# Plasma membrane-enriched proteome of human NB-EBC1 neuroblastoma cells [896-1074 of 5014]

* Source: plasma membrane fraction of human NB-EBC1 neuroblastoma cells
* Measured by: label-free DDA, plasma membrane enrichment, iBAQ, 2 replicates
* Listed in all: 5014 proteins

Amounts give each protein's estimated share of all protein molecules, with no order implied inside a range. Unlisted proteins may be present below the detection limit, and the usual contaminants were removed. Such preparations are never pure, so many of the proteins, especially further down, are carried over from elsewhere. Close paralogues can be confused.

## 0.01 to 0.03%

| gene | protein name | usual location |
| --- | --- | --- |
| ACP2 | Lysosomal acid phosphatase | lysosome |
| ACTN1 | Alpha-actinin-1 | cytoplasm and cytoskeleton |
| ACVR1B | Activin receptor type-1B | cell membrane |
| ADAM10 | Disintegrin and metalloproteinase domain-containing protein 10 | cell membrane and Golgi |
| ADSL | Adenylosuccinate lyase |  |
| ALG5 | Dolichyl-phosphate beta-glucosyltransferase | endoplasmic reticulum |
| ANP32B | Acidic leucine-rich nuclear phosphoprotein 32 family member B | nucleus and cytoplasm |
| ARHGAP1 | Rho GTPase-activating protein 1 | cytoplasm |
| ATL3 | Atlastin-3 | endoplasmic reticulum |
| ATP11C | Phospholipid-transporting ATPase IG | cell membrane and endoplasmic reticulum |
| ATP2B4 | Plasma membrane calcium-transporting ATPase 4 | cell membrane and cell projection |
| ATP5PF | ATP synthase peripheral stalk subunit F6, mitochondrial | mitochondrion |
| ATP7A | Copper-transporting ATPase 1 | Golgi and cell membrane |
| CD151 | CD151 antigen | cell membrane |
| CDC20B | Cell division cycle protein 20 homolog B | cytoplasm |
| CDK5RAP3 | CDK5 regulatory subunit-associated protein 3 | endoplasmic reticulum and cytoplasm |
| CDK6 | Cyclin-dependent kinase 6 | cytoplasm and nucleus |
| CDS2 | Phosphatidate cytidylyltransferase 2 | endoplasmic reticulum |
| CERS6 | Ceramide synthase 6 | endoplasmic reticulum |
| CHCHD2/CHCHD2P9 | Coiled-coil-helix-coiled-coil-helix domain-containing protein 2 | nucleus and mitochondrion |
| CLCN7 | H(+)/Cl(-) exchange transporter 7 | lysosome |
| CLGN | Calmegin | endoplasmic reticulum |
| CNNM4 | Metal transporter CNNM4 | cell membrane |
| COPB1 | Coatomer subunit beta | cytoplasm and Golgi |
| COPE | Coatomer subunit epsilon | cytoplasm and Golgi |
| CORO1B | Coronin-1B | cytoplasm and cytoskeleton |
| COX4I1 | Cytochrome c oxidase subunit 4 isoform 1, mitochondrial | mitochondrion |
| CPNE3 | Copine-3 | nucleus and cytoplasm |
| CRIP2 | Cysteine-rich protein 2 |  |
| CTPS1 | CTP synthase 1 | cytoplasm and cytosol |
| CUTA | Protein CutA |  |
| CYP20A1 | Cytochrome P450 20A1 | membrane |
| DCTN2 | Dynactin subunit 2 | cytoplasm and cytoskeleton |
| DDX1 | ATP-dependent RNA helicase DDX1 | nucleus and cytoplasm |
| DDX3X | ATP-dependent RNA helicase DDX3X | cell membrane and nucleus |
| DEGS1 | Sphingolipid delta(4)-desaturase DES1 | mitochondrion and endoplasmic reticulum |
| DIABLO | Diablo IAP-binding mitochondrial protein | mitochondrion and cytoplasm |
| DPM3 | Dolichol-phosphate mannosyltransferase subunit 3 | endoplasmic reticulum |
| DYNLT1 | Dynein light chain Tctex-type 1 | Golgi and cytoplasm |
| EEF1G | Elongation factor 1-gamma |  |
| EFTUD2 | 116 kDa U5 small nuclear ribonucleoprotein component | nucleus |
| EHD1 | EH domain-containing protein 1 | recycling endosome membrane and early endosome membrane |
| ELOC | Elongin-C | nucleus |
| EMC6 | ER membrane protein complex subunit 6 | endoplasmic reticulum |
| EPHB2 | Ephrin type-B receptor 2 | cell membrane and cell projection |
| EPRS1 | Bifunctional glutamate/proline--tRNA ligase | cytoplasm and cytosol |
| ERGIC2 | Endoplasmic reticulum-Golgi intermediate compartment protein 2 | endoplasmic reticulum and Golgi |
| ERLEC1 | Endoplasmic reticulum lectin 1 | endoplasmic reticulum |
| FAM20B | Glycosaminoglycan xylosylkinase | Golgi |
| FEN1 | Flap endonuclease 1 | nucleus and nucleolus |
| FLNA | Filamin-A | cytoplasm and cell cortex |
| GET3 | ATPase GET3 | cytoplasm and endoplasmic reticulum |
| GFRA2 | GDNF family receptor alpha-2 | cell membrane |
| GLO1 | Lactoylglutathione lyase |  |
| GMFB | Glia maturation factor beta |  |
| GNPAT | Dihydroxyacetone phosphate acyltransferase | peroxisome |
| GOLT1B | Vesicle transport protein GOT1B | Golgi |
| GPD2 | Glycerol-3-phosphate dehydrogenase, mitochondrial | mitochondrion |
| HIGD2A | HIG1 domain family member 2A, mitochondrial | mitochondrion |
| HMGB2 | High mobility group protein B2 | nucleus and chromosome |
| HMOX2 | Heme oxygenase 2 | microsome membrane and endoplasmic reticulum |
| HNRNPL | Heterogeneous nuclear ribonucleoprotein L | nucleus and nucleoplasm |
| HS2ST1 | Heparan sulfate 2-O-sulfotransferase 1 | Golgi |
| HSPA4 | Heat shock 70 kDa protein 4 | cytoplasm |
| IKBIP | Inhibitor of nuclear factor kappa-B kinase-interacting protein | endoplasmic reticulum |
| IMMT | MICOS complex subunit MIC60 | mitochondrion |
| IMPDH2 | Inosine-5'-monophosphate dehydrogenase 2 | cytoplasm and nucleus |
| IQGAP1 | Ras GTPase-activating-like protein IQGAP1 | cell membrane and nucleus |
| IST1 | IST1 homolog | cytoplasmic vesicle and cytoplasm |
| KIF5B | Kinesin-1 heavy chain | cytoplasm and cytoskeleton |
| KPNA3 | Importin subunit alpha-4 | cytoplasm and nucleus |
| LAPTM4A | Lysosomal-associated transmembrane protein 4A | endomembrane system |
| LEPROTL1 | Leptin receptor overlapping transcript-like 1 | membrane |
| LMNB1 | Lamin-B1 | nucleus |
| LRPPRC | Leucine-rich PPR motif-containing protein, mitochondrial | mitochondrion and nucleus |
| LRRC57 | Leucine-rich repeat-containing protein 57 | membrane |
| MAGEA10 | Melanoma-associated antigen 10 | nucleus |
| MAGEA4 | Melanoma-associated antigen 4 |  |
| MBLAC2 | Acyl-coenzyme A thioesterase MBLAC2 | endoplasmic reticulum and cell membrane |
| MCTS1 | Malignant T-cell-amplified sequence 1 | cytoplasm |
| MEAK7 | MTOR-associated protein MEAK7 | membrane and cytoplasm |
| MFF | Mitochondrial fission factor | mitochondrion and peroxisome |
| MGST1 | Microsomal glutathione S-transferase 1 | endoplasmic reticulum and mitochondrion |
| MIA3 | Transport and Golgi organization protein 1 homolog | endoplasmic reticulum |
| MRPL12 | Large ribosomal subunit protein bL12m | mitochondrion |
| MTCH2 | Mitochondrial carrier homolog 2 | mitochondrion |
| MTPN | Myotrophin | cytoplasm and nucleus |
| MYCBP | c-Myc-binding protein | cytoplasm and nucleus |
| MYL6B | Myosin light chain 6B |  |
| NARS1 | Asparagine--tRNA ligase, cytoplasmic | cytoplasm |
| NDUFB10 | NADH dehydrogenase [ubiquinone] 1 beta subcomplex subunit 10 | mitochondrion |
| NDUFB4 | NADH dehydrogenase [ubiquinone] 1 beta subcomplex subunit 4 | mitochondrion |
| NDUFS1 | NADH-ubiquinone oxidoreductase 75 kDa subunit, mitochondrial | mitochondrion |
| NECTIN2 | Nectin-2 | cell membrane |
| NPDC1 | Neural proliferation differentiation and control protein 1 | membrane |
| NPEPPS | Puromycin-sensitive aminopeptidase | cytoplasm and cytosol |
| NRSN2 | Neurensin-2 | membrane |
| OPA1 | Dynamin-like GTPase OPA1, mitochondrial | mitochondrion |
| ORAI2 | Protein orai-2 | cell membrane |
| PAM16 | Mitochondrial import inner membrane translocase subunit TIM16 | mitochondrion |
| PCNA | Proliferating cell nuclear antigen | nucleus |
| PLOD3 | Multifunctional procollagen lysine hydroxylase and glycosyltransferase LH3 | rough endoplasmic reticulum and endoplasmic reticulum |
| POGLUT1 | Protein O-glucosyltransferase 1 | endoplasmic reticulum |
| PPM1G | Protein phosphatase 1G | cytoplasm and membrane |
| PPM1L | Protein phosphatase 1L | membrane |
| PRDX5 | Peroxiredoxin-5, mitochondrial | mitochondrion and cytoplasm |
| PRKDC | DNA-dependent protein kinase catalytic subunit | nucleus and nucleolus |
| PRPF19 | Pre-mRNA-processing factor 19 | nucleus and nucleoplasm |
| PSMB3 | Proteasome subunit beta type-3 | cytoplasm and nucleus |
| PSMC4 | 26S proteasome regulatory subunit 6B | cytoplasm and nucleus |
| PSMD13 | 26S proteasome non-ATPase regulatory subunit 13 |  |
| PSMD2 | 26S proteasome non-ATPase regulatory subunit 2 |  |
| PSMD7 | 26S proteasome non-ATPase regulatory subunit 7 |  |
| PVR | Poliovirus receptor | cell membrane and secreted |
| RAB22A | Ras-related protein Rab-22A | endosome membrane and cell membrane |
| RAB33A | Ras-related protein Rab-33A | cell membrane |
| RAB39A | Ras-related protein Rab-39A | cell membrane and cytoplasmic vesicle |
| RAB4A | Ras-related protein Rab-4A | membrane and cytoplasm |
| RAB4B | Ras-related protein Rab-4B | cell membrane and early endosome membrane |
| RAB8B | Ras-related protein Rab-8B | cell membrane and cytoplasmic vesicle |
| RAB9A | Ras-related protein Rab-9A | cell membrane and endoplasmic reticulum |
| RAD23B | UV excision repair protein RAD23 homolog B | nucleus and cytoplasm |
| RBBP4 | Histone-binding protein RBBP4 | nucleus and chromosome |
| RBM3 | RNA-binding protein 3 | nucleus and cytoplasm |
| RDX | Radixin | cell membrane and cytoplasm |
| RFC4 | Replication factor C subunit 4 | nucleus |
| ROMO1 | Reactive oxygen species modulator 1 | mitochondrion |
| RPL11 | Large ribosomal subunit protein uL5 | nucleus and nucleolus |
| RPL26L1 | Ribosomal protein uL24-like |  |
| RPL37A | Large ribosomal subunit protein eL43 | cytoplasm |
| RPS17 | Small ribosomal subunit protein eS17 | cytoplasm and nucleus |
| RPS18 | Small ribosomal subunit protein uS13 | cytoplasm |
| RPS21 | Small ribosomal subunit protein eS21 | cytoplasm and cytosol |
| RPS9 | Small ribosomal subunit protein uS4 | cytoplasm and nucleus |
| RRAGA | Ras-related GTP-binding protein A | cytoplasm and nucleus |
| RTCB | RNA-splicing ligase RtcB homolog | nucleus and cytoplasm |
| RTRAF | RNA transcription, translation and transport factor protein | nucleus and cytoplasm |
| SARS1 | Serine--tRNA ligase, cytoplasmic | cytoplasm and nucleus |
| SCD | Stearoyl-CoA desaturase | endoplasmic reticulum |
| SDHA | Succinate dehydrogenase [ubiquinone] flavoprotein subunit, mitochondrial | mitochondrion |
| SEC13 | Protein SEC13 homolog | cytoplasmic vesicle and copii-coated vesicle membrane |
| SELENOF | Selenoprotein F | endoplasmic reticulum |
| SELENOT | Thioredoxin reductase-like selenoprotein T | endoplasmic reticulum |
| SERINC1 | Serine incorporator 1 | endoplasmic reticulum |
| SFXN1 | Sideroflexin-1 | mitochondrion |
| SLC10A4 | Sodium/bile acid cotransporter 4 | cell membrane |
| SLC12A7 | Solute carrier family 12 member 7 | cell membrane |
| SLC35F6 | Solute carrier family 35 member F6 | mitochondrion and lysosome |
| SLC49A4 | Solute carrier family 49 member 4 | lysosome |
| SLC7A6 | Y+L amino acid transporter 2 | cell membrane |
| SND1 | Staphylococcal nuclease domain-containing protein 1 | cytoplasm and nucleus |
| SNX3 | Sorting nexin-3 | early endosome and cytoplasmic vesicle |
| SQSTM1 | Sequestosome-1 | cytoplasmic vesicle and autophagosome |
| SRSF2 | Serine/arginine-rich splicing factor 2 | nucleus and nucleoplasm |
| SSB | Lupus La protein | nucleus |
| STX18 | Syntaxin-18 | endoplasmic reticulum and Golgi |
| SYNJ2BP | Synaptojanin-2-binding protein | mitochondrion |
| SYTL4 | Synaptotagmin-like protein 4 | membrane and cell membrane |
| TARS1 | Threonine--tRNA ligase 1, cytoplasmic | cytoplasm |
| TIMM13 | Mitochondrial import inner membrane translocase subunit Tim13 | mitochondrion |
| TLN1 | Talin-1 | cell projection and ruffle membrane |
| TM2D3 | TM2 domain-containing protein 3 | membrane |
| TMEM167A | Protein kish-A | Golgi |
| TMEM230 | Transmembrane protein 230 | membrane and Golgi |
| TMEM243 | Transmembrane protein 243 | membrane |
| TMEM41A | Transmembrane protein 41A | membrane |
| TMEM87A | Transmembrane protein 87A | cell membrane and Golgi |
| TMEM9 | Proton-transporting V-type ATPase complex assembly regulator TMEM9 | lysosome and late endosome membrane |
| TMOD3 | Tropomodulin-3 | cytoplasm and cytoskeleton |
| TMUB2 | Transmembrane and ubiquitin-like domain-containing protein 2 | membrane |
| TRIP13 | Pachytene checkpoint protein 2 homolog |  |
| TSG101 | Tumor susceptibility gene 101 protein | cytoplasm and early endosome membrane |
| TUBB4A | Tubulin beta-4A chain | cytoplasm and cytoskeleton |
| UBE2I | SUMO-conjugating enzyme UBC9 | nucleus and cytoplasm |
| UBXN4 | UBX domain-containing protein 4 | endoplasmic reticulum and nucleus |
| UFL1 | E3 UFM1-protein ligase 1 | endoplasmic reticulum and cytoplasm |
| ULBP3 | UL16-binding protein 3 | cell membrane |
| UQCRC2 | Cytochrome b-c1 complex subunit 2, mitochondrial | mitochondrion |
| XXYLT1 | Xyloside xylosyltransferase 1 | endoplasmic reticulum |